Title: Inosine and uridine supplementation in BCS-treated human SEM leukemia cells: polar metabolites

Human SEM B-cell leukemia cells treated with the copper chelator bathocuproinedisulfonic acid (BCS) were also given inosine and uridine, and compared with cells given BCS alone. Copper chelation impairs respiratory-chain-dependent de novo pyrimidine synthesis. The added nucleosides can be salvaged into purine and pyrimidine nucleotides. Metabolites were measured by HILIC LC-MS.

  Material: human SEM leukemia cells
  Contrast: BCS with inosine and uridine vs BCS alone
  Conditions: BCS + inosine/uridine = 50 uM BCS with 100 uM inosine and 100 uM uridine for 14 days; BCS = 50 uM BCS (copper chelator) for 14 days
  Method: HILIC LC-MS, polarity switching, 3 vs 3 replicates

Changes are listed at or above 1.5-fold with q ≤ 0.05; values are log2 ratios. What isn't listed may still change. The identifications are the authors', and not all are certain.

Of 77 compounds tested, 8 were higher and 3 lower in “BCS + inosine/uridine” than in “BCS”.

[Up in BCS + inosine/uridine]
name,log2 ratio,replicates agreeing
UDP,+1.6,3/3
UMP,+1.6,3/3
Hypoxanthine,+1.5,3/3
CDP,+1.4,3/3
UTP,+1.4,3/3
CTP,+1.3,3/3
UDP-glucuronic acid,+1.0,3/3
IMP,+0.7,3/3

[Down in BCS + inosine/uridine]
name,log2 ratio,replicates agreeing
Phosphoenolpyruvic acid,-0.6,3/3
3-Phosphoglyceric acid,-0.6,3/3

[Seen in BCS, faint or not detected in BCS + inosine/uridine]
molecule,replicates detected
Carbamoylaspartic acid,3/3

The pyrimidine nucleotides UMP, UDP, UTP, CDP and CTP rise two- to three-fold, as expected from uridine salvage. Hypoxanthine, a breakdown product of inosine, also rises. Carbamoylaspartic acid, an early intermediate of de novo pyrimidine synthesis, was not detected in the supplemented cells, consistent with reduced flux through that pathway.